Bax inhibitor 1 (BI-1), Arabidopsis thaliana

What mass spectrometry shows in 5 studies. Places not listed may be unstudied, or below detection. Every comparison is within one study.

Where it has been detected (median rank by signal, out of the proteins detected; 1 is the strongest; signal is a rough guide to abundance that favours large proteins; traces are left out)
- root [#3000 of 4800 (1 study)]
- seed [#4100 of 7800 (1 study)]

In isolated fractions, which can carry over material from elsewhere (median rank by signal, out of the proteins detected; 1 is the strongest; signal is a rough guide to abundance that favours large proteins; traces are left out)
- seed, monosomes [#1600 of 6300 (1 study)]

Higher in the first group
- Arabidopsis thaliana plants; nitrogen starvation vs control with nitrogen, in atg5 knockout: 2.6× (n=4)
- Arabidopsis thaliana plants; nitrogen starvation vs control with nitrogen, in atg7 knockout: 3.4× (n=4)
- Arabidopsis thaliana plants; nitrogen starvation vs control with nitrogen, in atg8 nine-gene mutant: 1.6× (n=4)

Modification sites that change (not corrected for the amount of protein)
- K23 ubiquitination (K-ε-GG) (Q9LD45): 10-day-old Arabidopsis thaliana seedlings; dexamethasone (10 µM, 6 h, VND7 induction) vs mock, in VND7-VP16-GR line: 1.9× higher (n=4)